== Sidt1 (SID1 transmembrane family member 1), Rattus norvegicus ==

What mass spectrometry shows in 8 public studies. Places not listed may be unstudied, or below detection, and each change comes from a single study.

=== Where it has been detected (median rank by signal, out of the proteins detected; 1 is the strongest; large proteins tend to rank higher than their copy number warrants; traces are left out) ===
frontal cortex: rank 2500 of 6700 (1 study)
submandibular gland: rank 2200 of 4700 (1 study)
hippocampus: rank 3700 of 8500 (2 studies, 3300 to 4100)
neurointermediate lobe of pituitary: rank 3500 of 7400 (2 studies, 3200 to 3800)
spinal cord: rank 3600 of 5500 (2 studies, 3000 to 4200)

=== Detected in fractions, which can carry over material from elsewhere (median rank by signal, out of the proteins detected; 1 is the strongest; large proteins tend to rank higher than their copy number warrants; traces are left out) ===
frontal cortex, synaptosomes: rank 2000 of 6700 (1 study)